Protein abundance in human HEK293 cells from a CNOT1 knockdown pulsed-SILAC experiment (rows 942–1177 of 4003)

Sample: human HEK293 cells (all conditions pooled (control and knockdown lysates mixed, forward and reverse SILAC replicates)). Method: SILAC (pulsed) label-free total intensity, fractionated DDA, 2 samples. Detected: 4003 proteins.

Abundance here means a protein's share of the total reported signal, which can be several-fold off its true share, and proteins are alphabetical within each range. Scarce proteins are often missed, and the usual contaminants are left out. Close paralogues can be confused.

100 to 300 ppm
- AASDHPPT – L-aminoadipate-semialdehyde dehydrogenase-phosphopantetheinyl transferase
- ABCF2 – ATP-binding cassette sub-family F member 2
- ABRACL – Costars family protein ABRACL
- ACTL6A – Actin-like protein 6A
- ACTN1 – Alpha-actinin-1
- ACTR2 – Actin-related protein 2
- AHSA1 – Activator of 90 kDa heat shock protein ATPase homolog 1
- AIMP2 – Aminoacyl tRNA synthase complex-interacting multifunctional protein 2
- AIP – AH receptor-interacting protein
- AK1 – Adenylate kinase isoenzyme 1
- AK4 – Adenylate kinase 4, mitochondrial
- ALDH7A1 – Alpha-aminoadipic semialdehyde dehydrogenase
- AMOTL2 – Angiomotin-like protein 2
- ANP32E – Acidic leucine-rich nuclear phosphoprotein 32 family member E
- APPL1 – DCC-interacting protein 13-alpha
- ARFGAP2 – ADP-ribosylation factor GTPase-activating protein 2
- ARMC6 – Armadillo repeat-containing protein 6
- ARPC3 – Actin-related protein 2/3 complex subunit 3
- ARPC5L – Actin-related protein 2/3 complex subunit 5-like protein
- ARPP19 – cAMP-regulated phosphoprotein 19
- ASF1A – Histone chaperone ASF1A
- ATOX1 – Copper transport protein ATOX1
- ATP5MG – ATP synthase F(0) complex subunit g, mitochondrial
- ATP5MK – ATP synthase F(0) complex subunit k, mitochondrial
- ATXN10 – Ataxin-10
- BCAS2 – Pre-mRNA-splicing factor SPF27
- BCOR – BCL-6 corepressor
- BICD2 – Protein bicaudal D homolog 2
- BOD1 – Biorientation of chromosomes in cell division protein 1
- BRD4 – Bromodomain-containing protein 4
- BYSL – Bystin
- C2orf49 – Ashwin
- CAND1 – Cullin-associated NEDD8-dissociated protein 1
- CBS – Cystathionine beta-synthase
- CCDC134 – Coiled-coil domain-containing protein 134
- CDKN2AIP – CDKN2A-interacting protein
- CFAP298 – Cilia- and flagella-associated protein 298
- CHAF1B – Chromatin assembly factor 1 subunit B
- CLPP – ATP-dependent Clp protease proteolytic subunit, mitochondrial
- CNOT3 – CCR4-NOT transcription complex subunit 3
- COPS5 – COP9 signalosome complex subunit 5
- COPS7A – COP9 signalosome complex subunit 7a
- CPNE1 – Copine-1
- CPOX – Oxygen-dependent coproporphyrinogen-III oxidase, mitochondrial
- CPT2 – Carnitine O-palmitoyltransferase 2, mitochondrial
- CRYZ – Quinone oxidoreductase
- CSTF3 – Cleavage stimulation factor subunit 3
- CTNND1 – Catenin delta-1
- CTPS1 – CTP synthase 1
- CWC15 – Spliceosome-associated protein CWC15 homolog
- CYCS – Cytochrome c
- DAD1 – Dolichyl-diphosphooligosaccharide--protein glycosyltransferase subunit DAD1
- DCTN3 – Dynactin subunit 3
- DDB1 – DNA damage-binding protein 1
- DIAPH1 – Protein diaphanous homolog 1
- DKC1 – H/ACA ribonucleoprotein complex subunit DKC1
- DLGAP5 – Disks large-associated protein 5
- DPF2 – Zinc finger protein ubi-d4
- DPP3 – Dipeptidyl peptidase 3
- DYNC1I2 – Cytoplasmic dynein 1 intermediate chain 2
- EBNA1BP2 – Probable rRNA-processing protein EBP2
- EFHD2 – EF-hand domain-containing protein D2
- EGLN1 – Egl nine homolog 1
- EIF1AD – Probable RNA-binding protein EIF1AD
- EIF3D – Eukaryotic translation initiation factor 3 subunit D
- EIF4EBP2 – Eukaryotic translation initiation factor 4E-binding protein 2
- ELOA – Elongin-A
- EMC7 – Endoplasmic reticulum membrane protein complex subunit 7
- EMG1 – Ribosomal RNA small subunit methyltransferase NEP1
- EML4 – Echinoderm microtubule-associated protein-like 4
- EPPK1 – Epiplakin
- EPS15 – Epidermal growth factor receptor substrate 15
- ERGIC3 – Endoplasmic reticulum-Golgi intermediate compartment protein 3
- ERP44 – Endoplasmic reticulum resident protein 44
- EXOSC3 – Exosome complex component RRP40
- FAM120A – Constitutive coactivator of PPAR-gamma-like protein 1
- FAM3C – Protein FAM3C
- FH – Fumarate hydratase, mitochondrial
- FKBP5 – Peptidyl-prolyl cis-trans isomerase FKBP5
- FN3KRP – Ketosamine-3-kinase
- GABARAPL2 – Gamma-aminobutyric acid receptor-associated protein-like 2
- GATAD2A – Transcriptional repressor p66-alpha
- GJA1 – Gap junction alpha-1 protein
- GLRX5 – Glutaredoxin-related protein 5, mitochondrial
- GNG5 – Guanine nucleotide-binding protein G(I)/G(S)/G(O) subunit gamma-5
- GNL3 – Guanine nucleotide-binding protein-like 3
- H1-4 – Histone H1.4
- HEBP2 – Heme-binding protein 2
- HGS – Hepatocyte growth factor-regulated tyrosine kinase substrate
- HIRIP3 – HIRA-interacting protein 3
- HNRNPR – Heterogeneous nuclear ribonucleoprotein R
- HTATSF1 – 17S U2 SnRNP complex component HTATSF1
- IDH3A – Isocitrate dehydrogenase [NAD] subunit alpha, mitochondrial
- IGBP1 – Immunoglobulin-binding protein 1
- IKBKG – NF-kappa-B essential modulator
- ILKAP – Integrin-linked kinase-associated serine/threonine phosphatase 2C
- IMPA1 – Inositol monophosphatase 1
- ITPA – Inosine triphosphate pyrophosphatase
- KGD4 – Alpha-ketoglutarate dehydrogenase component 4
- KHDC4 – KH homology domain-containing protein 4
- LARP4 – La-related protein 4
- LASP1 – LIM and SH3 domain protein 1
- LIN28B – Protein lin-28 homolog B
- MAP1LC3B/MAP1LC3B2 – Microtubule-associated protein 1 light chain 3 beta
- MCM2 – DNA replication licensing factor MCM2
- MCM6 – DNA replication licensing factor MCM6
- MDC1 – Mediator of DNA damage checkpoint protein 1
- MEPCE – 7SK snRNA methylphosphate capping enzyme
- MIX23 – Protein MIX23
- MMAB – Corrinoid adenosyltransferase MMAB
- MMTAG2 – Multiple myeloma tumor-associated protein 2
- MRPL14 – Large ribosomal subunit protein uL14m
- MRPL43 – Large ribosomal subunit protein mL43
- MTA1 – Metastasis-associated protein MTA1
- MTX2 – Metaxin-2
- MYCBP – c-Myc-binding protein
- MYDGF – Myeloid-derived growth factor
- NAA20 – N-alpha-acetyltransferase 20
- NANS – N-acetylneuraminate-9-phosphate synthase
- NARS1 – Asparagine--tRNA ligase, cytoplasmic
- NCAPD2 – Condensin complex subunit 1
- NDUFB1 – NADH dehydrogenase [ubiquinone] 1 beta subcomplex subunit 1
- NDUFB10 – NADH dehydrogenase [ubiquinone] 1 beta subcomplex subunit 10
- NDUFB6 – NADH dehydrogenase [ubiquinone] 1 beta subcomplex subunit 6
- NDUFS1 – NADH-ubiquinone oxidoreductase 75 kDa subunit, mitochondrial
- NKRF – NF-kappa-B-repressing factor
- NOB1 – RNA-binding protein NOB1
- NPEPPS – Puromycin-sensitive aminopeptidase
- NSRP1 – Nuclear speckle splicing regulatory protein 1
- NUDCD2 – NudC domain-containing protein 2
- NUP62 – Nuclear pore glycoprotein p62
- OGFR – Opioid growth factor receptor
- OSBP – Oxysterol-binding protein 1
- OSGEP – tRNA N6-adenosine threonylcarbamoyltransferase
- PAFAH1B2 – Platelet-activating factor acetylhydrolase IB subunit alpha2
- PBDC1 – Protein PBDC1
- PCLAF – PCNA-associated factor
- PDCD10 – Programmed cell death protein 10
- PDXDC1 – Pyridoxal-dependent decarboxylase domain-containing protein 1
- PELP1 – Proline-, glutamic acid- and leucine-rich protein 1
- PEX19 – Peroxisomal biogenesis factor 19
- PGP – Glycerol-3-phosphate phosphatase
- PHF3 – PHD finger protein 3
- PKN2 – Serine/threonine-protein kinase N2
- PMPCB – Mitochondrial-processing peptidase subunit beta
- PNP – Purine nucleoside phosphorylase
- PNPT1 – Polyribonucleotide nucleotidyltransferase 1, mitochondrial
- POLE4 – DNA polymerase epsilon subunit 4
- PPIE – Peptidyl-prolyl cis-trans isomerase E
- PPIH – Peptidyl-prolyl cis-trans isomerase H
- PRDX5 – Peroxiredoxin-5, mitochondrial
- PRMT1 – Protein arginine N-methyltransferase 1
- PRPF40A – Pre-mRNA-processing factor 40 homolog A
- PSMB3 – Proteasome subunit beta type-3
- PTRHD1 – Putative peptidyl-tRNA hydrolase PTRHD1
- PUM1 – Pumilio homolog 1
- PYM1 – Partner of Y14 and mago
- QTRT1 – Queuine tRNA-ribosyltransferase catalytic subunit 1
- RAB21 – Ras-related protein Rab-21
- RAB2A – Ras-related protein Rab-2A
- RABL6 – Rab-like protein 6
- RAD23A – UV excision repair protein RAD23 homolog A
- RBM10 – RNA-binding protein 10
- RBM27 – RNA-binding protein 27
- RBM3 – RNA-binding protein 3
- RBM33 – RNA-binding protein 33
- REEP5 – Receptor expression-enhancing protein 5
- REPS1 – RalBP1-associated Eps domain-containing protein 1
- RHOG – Rho-related GTP-binding protein RhoG
- RHOT2 – Mitochondrial Rho GTPase 2
- RNASEH2A – Ribonuclease H2 subunit A
- RNASEH2B – Ribonuclease H2 subunit B
- RNF126 – E3 ubiquitin-protein ligase RNF126
- RPRD2 – Regulation of nuclear pre-mRNA domain-containing protein 2
- RRM2 – Ribonucleoside-diphosphate reductase subunit M2
- RTN3 – Reticulon-3
- SART1 – U4/U6.U5 tri-snRNP-associated protein 1
- SART3 – Spliceosome associated factor 3, U4/U6 recycling protein
- SCAMP1 – Secretory carrier-associated membrane protein 1
- SCO1 – Protein SCO1 homolog, mitochondrial
- SENP6 – Sentrin-specific protease 6
- SF3A2 – Splicing factor 3A subunit 2
- SFXN1 – Sideroflexin-1
- SH3GLB1 – Endophilin-B1
- SLC7A5 – Large neutral amino acids transporter small subunit 1
- SMARCA4 – SWI/SNF-related matrix-associated actin-dependent regulator of chromatin subfamily A member 4
- SMC4 – Structural maintenance of chromosomes protein 4
- SMS – Spermine synthase
- SNX6 – Sorting nexin-6
- SPAG7 – Sperm-associated antigen 7
- SRM – Spermidine synthase
- SRP54 – Signal recognition particle subunit SRP54
- SRP72 – Signal recognition particle subunit SRP72
- SRSF5 – Serine/arginine-rich splicing factor 5
- STX12 – Syntaxin-12
- SUCLA2 – Succinate--CoA ligase [ADP-forming] subunit beta, mitochondrial
- SUCLG1 – Succinate--CoA ligase [ADP/GDP-forming] subunit alpha, mitochondrial
- SUCLG2 – Succinate--CoA ligase [GDP-forming] subunit beta, mitochondrial
- TCOF1 – Treacle protein
- THOP1 – Thimet oligopeptidase
- TMCO1 – Calcium load-activated calcium channel
- TMED10 – Transmembrane emp24 domain-containing protein 10
- TMEM263 – Transmembrane protein 263
- TNKS1BP1 – 182 kDa tankyrase-1-binding protein
- TNPO1 – Transportin-1
- TOMM6 – Mitochondrial import receptor subunit TOM6 homolog
- TOP1 – DNA topoisomerase 1
- TOP2A – DNA topoisomerase 2-alpha
- TP53BP2 – Apoptosis-stimulating of p53 protein 2
- TPX2 – Targeting protein for Xklp2
- TRIM33 – E3 ubiquitin-protein ligase TRIM33
- TSNAX – Translin-associated protein X
- TTC4 – Tetratricopeptide repeat protein 4
- TTF2 – Transcription termination factor 2
- UBE2S – Ubiquitin-conjugating enzyme E2 S
- UBE2T – Ubiquitin-conjugating enzyme E2 T
- UBFD1 – Ubiquitin domain-containing protein UBFD1
- UBTF – Nucleolar transcription factor 1
- UBXN7 – UBX domain-containing protein 7
- UCHL3 – Ubiquitin carboxyl-terminal hydrolase isozyme L3
- UQCRB – Cytochrome b-c1 complex subunit 7
- UQCRC1 – Cytochrome b-c1 complex subunit 1, mitochondrial
- UROD – Uroporphyrinogen decarboxylase
- USP10 – Ubiquitin carboxyl-terminal hydrolase 10
- USP15 – Ubiquitin carboxyl-terminal hydrolase 15
- VBP1 – Prefoldin subunit 3
- WDR44 – WD repeat-containing protein 44
- XRCC1 – DNA repair protein XRCC1
- YRDC – Threonylcarbamoyl-AMP synthase
- YY1/YY2 – Transcriptional repressor protein YY1
- ZC3H11A – Zinc finger CCCH domain-containing protein 11A
- ZC3H15 – Zinc finger CCCH domain-containing protein 15
- ZMPSTE24 – CAAX prenyl protease 1 homolog
- ZNF503 – Zinc finger protein 503
- ZNF638 – Zinc finger protein 638
- ZNRD2 – Protein ZNRD2